# Homo sapiens SMO (Protein smoothened)

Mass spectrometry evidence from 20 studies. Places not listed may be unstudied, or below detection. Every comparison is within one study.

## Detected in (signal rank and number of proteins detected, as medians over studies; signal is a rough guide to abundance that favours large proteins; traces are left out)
* urine  #630 of 2000 (5 studies, 170 to 1700)
* DAOY cells  #4200 of 7000 (1 study)
* 2-cell embryo  #4000 of 6100 (1 study)
* induced pluripotent stem cells  #5400 of 7700 (1 study)
* iPSC-derived cardiomyocytes  #7300 of 11000 (1 study)

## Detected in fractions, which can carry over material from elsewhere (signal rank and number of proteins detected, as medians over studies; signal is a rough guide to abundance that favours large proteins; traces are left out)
* urine, extracellular vesicles  #410 of 1700 (3 studies, 170 to 600)
* amniotic fluid, extracellular vesicles  #1100 of 4100 (2 studies, 850 to 1400)

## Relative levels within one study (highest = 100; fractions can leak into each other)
* HCC1187 cells 100, HCC1569 cells 34, BT-549 cells 17, HCC1937 cells 14, down to LCC2 cells 10
* MDA-MB-157 cells 100, HCC1419 cells 65, SUM149PT cells 64, CAL-51 cells 62, down to MCF7 cells 25
* MOLT-14 cells 100, MOLT-4 cells 38, MOLT-13 cells 32, MHH-CALL-2 cells 29, down to NALM-6 cells 3

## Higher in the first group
* human Ff-I01 iPSCs differentiated into hepatocyte-like cells in 2D culture | day 9 of differentiation vs day 0 iPSCs | 2.1x (n=3)
* human Ff-I01 iPSCs differentiated into hepatocyte-like cells in 2D culture | day 11 of differentiation vs day 0 iPSCs | 1.9x (n=3)
* human Ff-I01 iPSCs differentiated into hepatocyte-like cells in 2D culture | day 13 of differentiation vs day 0 iPSCs | 3.2x (n=3)
* human Ff-I01 iPSCs differentiated into hepatocyte-like cells in 2D culture | day 17 of differentiation vs day 0 iPSCs | 5.3x (n=2)
* human Ff-I01 iPSCs differentiated into hepatocyte-like cells in 2D culture | day 21 of differentiation vs day 0 iPSCs | 2.1x (n=3)
* human SH-SY5Y neuroblastoma cells | FT671 vs DMSO, undifferentiated | quantified only in Undiff FT671 (n=3)

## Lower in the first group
* human HEK293T cells | MARCHF6 knockout vs non-targeting control | 1.4x (n=3)
* human Ff-I01 iPSCs differentiated into hepatocyte-like cells in 2D culture | day 4 of differentiation vs day 0 iPSCs | 2.5x (n=2)

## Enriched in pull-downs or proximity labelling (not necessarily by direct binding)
* BirA*-FLAG bait BioID streptavidin pull-downs from human Flp-In T-REx 293 cells | Kir2.1 wild-type BioID vs transmembrane control BioID | quantified only in Kir2.1 WT (n=3)
* streptavidin pull-downs from ER membrane fractions of human HEK293T cells treated with oleic acid | TurboID-TMEM120A vs TurboID-NES | 9.8x (n=3)